== Bos taurus E1BEG2 (Heterogeneous nuclear ribonucleoprotein A3) ==

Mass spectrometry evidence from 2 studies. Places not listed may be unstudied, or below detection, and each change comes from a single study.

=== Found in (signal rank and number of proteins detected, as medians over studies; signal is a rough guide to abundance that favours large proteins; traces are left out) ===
* embryo; no. 560 of 1700 (1 study)
* 4-6 cell embryo; no. 560 of 1600 (1 study)
* blastocyst; no. 860 of 2000 (1 study)
* 8-12 cell embryo; no. 780 of 1600 (1 study)